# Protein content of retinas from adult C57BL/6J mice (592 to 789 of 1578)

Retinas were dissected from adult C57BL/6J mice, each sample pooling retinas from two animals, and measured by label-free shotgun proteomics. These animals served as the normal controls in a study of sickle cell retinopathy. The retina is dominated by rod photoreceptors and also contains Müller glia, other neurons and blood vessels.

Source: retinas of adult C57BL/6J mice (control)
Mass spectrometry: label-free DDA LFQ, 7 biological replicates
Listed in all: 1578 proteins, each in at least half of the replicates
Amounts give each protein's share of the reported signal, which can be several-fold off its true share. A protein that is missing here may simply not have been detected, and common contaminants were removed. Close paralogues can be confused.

gene	accession	protein	share (ppm)	found_in
Hagh	Q99KB8	Hydroxyacylglutathione hydrolase, mitochondrial	100	7/7
Crybb3	Q9JJU9	Beta-crystallin B3	99	7/7
Aqp4	P55088	Aquaporin-4	99	7/7
Sf3a3	Q9D554	Splicing factor 3A subunit 3	98	7/7
Paics	Q9DCL9	Bifunctional phosphoribosylaminoimidazole carboxylase/phosphoribosylaminoimidazole succinocarboxamide synthetase	98	7/7
Snu13	Q9D0T1	NHP2-like protein 1	98	7/7
Rap1b	Q99JI6	Ras-related protein Rap-1b	97	7/7
Tpm2	P58774	Tropomyosin beta chain	97	6/7
Mtch2	Q791V5	Mitochondrial carrier homolog 2	97	7/7
H3-3a/H3-5	P84244	Histone H3.3	97	4/7
G3bp2	P97379	Ras GTPase-activating protein-binding protein 2	96	7/7
Dcps	Q9DAR7	m7GpppX diphosphatase	96	7/7
Ndufa10	Q99LC3	NADH dehydrogenase [ubiquinone] 1 alpha subcomplex subunit 10, mitochondrial	95	7/7
Vps35	Q9EQH3	Vacuolar protein sorting-associated protein 35	95	7/7
Btf3l4	Q9CQH7	Transcription factor BTF3 homolog 4	95	7/7
Lin7a	Q8JZS0	Protein lin-7 homolog A	94	6/7
Ranbp1	P34022	Ran-specific GTPase-activating protein	94	7/7
Rpl23a	P62751	Large ribosomal subunit protein uL23	94	7/7
Supt6h	Q62383	Transcription elongation factor SPT6	93	7/7
Dstn	Q9R0P5	Destrin	93	7/7
Cmpk1	Q9DBP5	UMP-CMP kinase	93	7/7
Tcea1	P10711	Transcription elongation factor A protein 1	93	7/7
Psmc4	P54775	26S proteasome regulatory subunit 6B	92	7/7
Tpm4	Q6IRU2	Tropomyosin alpha-4 chain	91	6/7
Rpl22	P67984	Large ribosomal subunit protein eL22	91	7/7
Sfxn1	Q99JR1	Sideroflexin-1	90	7/7
Nipsnap1	O55125	Protein NipSnap homolog 1	90	7/7
Hint2	Q9D0S9	Adenosine 5'-monophosphoramidase HINT2	90	7/7
Crybb1	Q9WVJ5	Beta-crystallin B1	90	6/7
Ctbp1	O88712	C-terminal-binding protein 1	90	7/7
Rbm3	O89086	RNA-binding protein 3	89	7/7
Cops4	O88544	COP9 signalosome complex subunit 4	89	7/7
Eno3	P21550	Beta-enolase	87	4/7
Glod4	Q9CPV4	Glyoxalase domain-containing protein 4	87	7/7
Gcc2	Q8CHG3	GRIP and coiled-coil domain-containing protein 2	87	7/7
Eif2a	Q8BJW6	Eukaryotic translation initiation factor 2A	86	7/7
S100a9	P31725	Protein S100-A9	86	7/7
Ppp2ca/Ppp2cb	P63330	Serine/threonine-protein phosphatase 2A catalytic subunit alpha isoform	86	7/7
Mtch1	Q791T5	Mitochondrial carrier homolog 1	86	7/7
Pura	P42669	Transcriptional activator protein Pur-alpha	86	7/7
Sntb1	Q99L88	Beta-1-syntrophin	85	7/7
Dek	Q7TNV0	Protein DEK	85	7/7
Septin5	Q9Z2Q6	Septin-5	84	7/7
Pdia6	Q3TML0	Protein disulfide-isomerase A6	84	7/7
Praf2	Q9JIG8	PRA1 family protein 2	84	7/7
Apex1	P28352	DNA repair nuclease/redox regulator APEX1	84	7/7
Grpel1	Q99LP6	GrpE protein homolog 1, mitochondrial	83	6/7
Fbxo2	Q80UW2	F-box only protein 2	83	7/7
Ntm	Q99PJ0	Neurotrimin	83	7/7
Sdhb	Q9CQA3	Succinate dehydrogenase [ubiquinone] iron-sulfur subunit, mitochondrial	83	7/7
Lsm3	P62311	U6 snRNA-associated Sm-like protein LSm3	83	7/7
Pcbp2	Q61990	Poly(rC)-binding protein 2	83	7/7
Necap1	Q9CR95	Adaptin ear-binding coat-associated protein 1	83	7/7
Ank2	Q8C8R3	Ankyrin-2	83	7/7
C2cd2l	Q80X80	Phospholipid transfer protein C2CD2L	83	7/7
Add3	Q9QYB5	Gamma-adducin	83	7/7
Tpr	F6ZDS4	Nucleoprotein TPR	82	7/7
Cadps	Q80TJ1	Calcium-dependent secretion activator 1	82	7/7
Pgd	Q9DCD0	6-phosphogluconate dehydrogenase, decarboxylating	82	7/7
Tagln3	Q9R1Q8	Transgelin-3	82	7/7
Sumo2/Sumo3	P61957	Small ubiquitin-related modifier 2	81	6/7
Lta4h	P24527	Leukotriene A-4 hydrolase	81	7/7
Cdc37	Q61081	Hsp90 co-chaperone Cdc37	80	7/7
Acin1	Q9JIX8	Apoptotic chromatin condensation inducer in the nucleus	80	7/7
Tmed10	Q9D1D4	Transmembrane emp24 domain-containing protein 10	79	6/7
Rgs9	O54828	Regulator of G-protein signaling 9	79	7/7
Myl12b	Q3THE2	Myosin regulatory light chain 12B	79	7/7
Tra2a	Q6PFR5	Transformer-2 protein homolog alpha	78	7/7
Ilf3	Q9Z1X4	Interleukin enhancer-binding factor 3	78	7/7
Psph	Q99LS3	Phosphoserine phosphatase	77	6/7
Efhd2	Q9D8Y0	EF-hand domain-containing protein D2	77	7/7
Ass1	P16460	Argininosuccinate synthase	77	7/7
Prkca	P20444	Protein kinase C alpha type	77	7/7
Dusp3	Q9D7X3	Dual specificity protein phosphatase 3	77	7/7
Csnk2b	P67871	Casein kinase II subunit beta	77	7/7
Tppp3	Q9CRB6	Tubulin polymerization-promoting protein family member 3	76	7/7
Hcfc1	Q61191	Host cell factor 1	76	7/7
Cryba4	Q9JJV0	Beta-crystallin A4	75	6/7
Lsamp	Q8BLK3	Limbic system-associated membrane protein	75	7/7
Ranbp3	Q9CT10	Ran-binding protein 3	74	7/7
Cdk5	P49615	Cyclin-dependent kinase 5	74	7/7
Cotl1	Q9CQI6	Coactosin-like protein	74	7/7
Otub1	Q7TQI3	Ubiquitin thioesterase OTUB1	73	7/7
Alyref2/Alyref	Q9JJW6	Aly/REF export factor 2	73	7/7
Reep6	Q9JM62	Receptor expression-enhancing protein 6	73	7/7
Mapk3	Q63844	Mitogen-activated protein kinase 3	73	7/7
Kcnb1	Q03717	Potassium voltage-gated channel subfamily B member 1	72	7/7
Eif4h	Q9WUK2	Eukaryotic translation initiation factor 4H	72	6/7
Fubp1	Q91WJ8	Far upstream element-binding protein 1	72	7/7
Oplah	Q8K010	5-oxoprolinase	72	7/7
Timm8b	P62077	Mitochondrial import inner membrane translocase subunit Tim8 B	72	7/7
Timm9	Q9WV98	Mitochondrial import inner membrane translocase subunit Tim9	72	7/7
Psmc1	P62192	26S proteasome regulatory subunit 4	71	7/7
Scamp5	Q9JKD3	Secretory carrier-associated membrane protein 5	71	7/7
Idh3b	Q91VA7	Isocitrate dehydrogenase	70	7/7
Asl	Q91YI0	Argininosuccinate lyase	70	7/7
Snrpd3	P62320	Small nuclear ribonucleoprotein Sm D3	70	7/7
Gnas	P63094	Guanine nucleotide-binding protein G(s) subunit alpha isoforms short	70	7/7
Ppm1b	P36993	Protein phosphatase 1B	70	6/7
Cdc42ep4	Q9JM96	Cdc42 effector protein 4	69	7/7
Cct5	P80316	T-complex protein 1 subunit epsilon	69	7/7
Timm8a1	Q9WVA2	Mitochondrial import inner membrane translocase subunit Tim8 A	69	7/7
Fkbp8	O35465	Peptidyl-prolyl cis-trans isomerase FKBP8	68	7/7
Srsf7	Q8BL97	Serine/arginine-rich splicing factor 7	68	7/7
Ensa/Arpp19	P60840	Alpha-endosulfine	68	7/7
Top2b	Q64511	DNA topoisomerase 2-beta	68	6/7
Akr7a2	Q8CG76	Aflatoxin B1 aldehyde reductase member 2	68	7/7
Srsf10	Q9R0U0	Serine/arginine-rich splicing factor 10	68	6/7
Atp2a2	O55143	Sarcoplasmic/endoplasmic reticulum calcium ATPase 2	67	7/7
Gng5	Q80SZ7	Guanine nucleotide-binding protein G(I)/G(S)/G(O) subunit gamma-5	67	7/7
Chchd6	Q91VN4	MICOS complex subunit Mic25	67	7/7
Tpt1	P63028	Translationally-controlled tumor protein	67	7/7
Ndufs3	Q9DCT2	NADH dehydrogenase [ubiquinone] iron-sulfur protein 3, mitochondrial	67	7/7
Cltb	Q6IRU5	Clathrin light chain B	67	7/7
Negr1	Q80Z24	Neuronal growth regulator 1	67	7/7
Serpina1d/Serpina1c/Serpina1b/…	Q00897	Alpha-1-antitrypsin 1-4	66	7/7
Syne1	Q6ZWR6	Nesprin-1	66	7/7
Ndufs5	Q99LY9	NADH dehydrogenase [ubiquinone] iron-sulfur protein 5	66	6/7
Anxa2	P07356	Annexin A2	65	7/7
Atg3	Q9CPX6	Ubiquitin-like-conjugating enzyme ATG3	65	7/7
Rpl10/Rpl10l	Q6ZWV3	Large ribosomal subunit protein uL16	65	6/7
Rab3c	P62823	Ras-related protein Rab-3C	64	7/7
Rcvrn	P34057	Recoverin	64	6/7
Pdcd5	P56812	Programmed cell death protein 5	64	6/7
Eif3k	Q9DBZ5	Eukaryotic translation initiation factor 3 subunit K	64	7/7
Cd2bp2	Q9CWK3	CD2 antigen cytoplasmic tail-binding protein 2	64	7/7
Eif4a1	P60843	Eukaryotic initiation factor 4A-I	64	6/7
Rps26	P62855	Small ribosomal subunit protein eS26	64	6/7
Ppme1	Q8BVQ5	Protein phosphatase methylesterase 1	62	7/7
Dnpep	Q9Z2W0	Aspartyl aminopeptidase	62	7/7
Alad	P10518	Delta-aminolevulinic acid dehydratase	62	7/7
Ndufa8	Q9DCJ5	NADH dehydrogenase [ubiquinone] 1 alpha subcomplex subunit 8	62	7/7
Bub3	Q9WVA3	Mitotic checkpoint protein BUB3	62	7/7
Rplp2	P99027	Large ribosomal subunit protein P2	61	7/7
Rprd1b	Q9CSU0	Regulation of nuclear pre-mRNA domain-containing protein 1B	61	7/7
Eif2s1	Q6ZWX6	Eukaryotic translation initiation factor 2 subunit 1	61	6/7
Psma3	O70435	Proteasome subunit alpha type-3	61	6/7
Dpysl5	Q9EQF6	Dihydropyrimidinase-related protein 5	60	7/7
Eef1b	O70251	Elongation factor 1-beta	60	7/7
Abat	P61922	4-aminobutyrate aminotransferase, mitochondrial	60	7/7
Gpm6a	P35802	Neuronal membrane glycoprotein M6-a	60	7/7
Fasn	P19096	Fatty acid synthase	59	6/7
Psmd9	Q9CR00	26S proteasome non-ATPase regulatory subunit 9	59	7/7
Nap1l4	Q78ZA7	Nucleosome assembly protein 1-like 4	59	6/7
Sf3b2	Q3UJB0	Splicing factor 3B subunit 2	59	7/7
Acp1	Q9D358	Low molecular weight phosphotyrosine protein phosphatase	59	7/7
Pabpc1	P29341	Polyadenylate-binding protein 1	58	7/7
Actr3	Q99JY9	Actin-related protein 3	58	7/7
Psmd6	Q99JI4	26S proteasome non-ATPase regulatory subunit 6	58	7/7
Abhd14b	Q8VCR7	Putative protein-lysine deacylase ABHD14B	58	6/7
Rufy3	Q9D394	Protein RUFY3	57	7/7
Sh3bgrl3	Q91VW3	SH3 domain-binding glutamic acid-rich-like protein 3	57	7/7
Myh13	B1AR69	Myosin, heavy polypeptide 13, skeletal muscle	57	5/7
Oxct1	Q9D0K2	Succinyl-CoA:3-ketoacid coenzyme A transferase 1, mitochondrial	57	7/7
P4hb	P09103	Protein disulfide-isomerase	57	7/7
Plpp3	Q99JY8	Phospholipid phosphatase 3	56	7/7
Hsd17b8	P50171	(3R)-3-hydroxyacyl-CoA dehydrogenase	56	7/7
Cfdp1	O88271	Craniofacial development protein 1	56	7/7
Psmc2	P46471	26S proteasome regulatory subunit 7	56	7/7
Eps15l1	Q60902	Epidermal growth factor receptor substrate 15-like 1	56	7/7
Myh14	Q6URW6	Myosin-14	56	7/7
Ca3	P16015	Carbonic anhydrase 3	55	7/7
Nceh1	Q8BLF1	Neutral cholesterol ester hydrolase 1	55	7/7
Acot6/Acot1/Acot4/…	Q32Q92	Acyl-coenzyme A thioesterase 6	55	7/7
Hnrnph3	D3YWT1	Heterogeneous nuclear ribonucleoprotein H3	55	7/7
Aldh1l1	Q8R0Y6	Cytosolic 10-formyltetrahydrofolate dehydrogenase	55	7/7
Pin1	Q9QUR7	Peptidyl-prolyl cis-trans isomerase NIMA-interacting 1	55	7/7
Cwc15	Q9JHS9	Spliceosome-associated protein CWC15 homolog	55	7/7
Psmd1	Q3TXS7	26S proteasome non-ATPase regulatory subunit 1	55	7/7
Rars1	Q9D0I9	Arginine--tRNA ligase, cytoplasmic	55	7/7
Msi1	Q61474	RNA-binding protein Musashi homolog 1	54	7/7
Eif3e	P60229	Eukaryotic translation initiation factor 3 subunit E	54	7/7
Rps29	P62274	Small ribosomal subunit protein uS14	54	6/7
Ruvbl1	P60122	RuvB-like 1	54	7/7
Tppp	Q7TQD2	Tubulin polymerization-promoting protein	54	7/7
Mat2a	Q3THS6	S-adenosylmethionine synthase isoform type-2	54	7/7
Farsb	Q9WUA2	Phenylalanine--tRNA ligase beta subunit	54	6/7
Camk2b	P28652	Calcium/calmodulin-dependent protein kinase type II subunit beta	54	6/7
Pfdn2	O70591	Prefoldin subunit 2	54	7/7
Psma4	Q9R1P0	Proteasome subunit alpha type-4	53	7/7
Rab18	P35293	Ras-related protein Rab-18	53	7/7
Kcnd3/Kcnd2	Q9Z0V1	A-type voltage-gated potassium channel KCND3	53	6/7
Ptbp2	Q91Z31	Polypyrimidine tract-binding protein 2	53	7/7
Rp1	P56716	Oxygen-regulated protein 1	52	6/7
Me1	P06801	NADP-dependent malic enzyme	52	7/7
Fscn1	Q61553	Fascin	51	7/7
Rala/Ralb	P63321	Ras-related protein Ral-A	51	7/7
Tom1l2	Q5SRX1	TOM1-like protein 2	51	7/7
Cutc	Q9D8X1	Copper homeostasis protein cutC homolog	51	7/7
Rab10	P61027	Ras-related protein Rab-10	51	7/7
Cox5b	P19536	Cytochrome c oxidase subunit 5B, mitochondrial	51	6/7
Anxa6	P14824	Annexin A6	51	6/7
Fus	P56959	RNA-binding protein FUS	51	7/7
Cnbp	P53996	CCHC-type zinc finger nucleic acid binding protein	51	7/7
Ppp1cc	P63087	Serine/threonine-protein phosphatase PP1-gamma catalytic subunit	51	6/7
Pak2	Q8CIN4	Serine/threonine-protein kinase PAK 2	51	7/7
Ndufv1	Q91YT0	NADH dehydrogenase [ubiquinone] flavoprotein 1, mitochondrial	51	7/7
Sptb	P15508	Spectrin beta chain, erythrocytic	50	5/7